## Triticum aestivum 40S ribosomal protein S27 (A0A3B6SNC9)

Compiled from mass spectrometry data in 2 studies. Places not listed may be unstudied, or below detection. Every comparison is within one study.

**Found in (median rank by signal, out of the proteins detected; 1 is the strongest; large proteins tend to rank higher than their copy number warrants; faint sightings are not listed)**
  root; no. 510 of 6100 (1 study)
  leaf; no. 1100 of 4100 (1 study)

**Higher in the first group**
  leaves of hydroponically grown wheat seedlings (cultivar Leningradskaya 6); drought (20% PEG-6000, 8 days) vs control: 1.5x (n=3)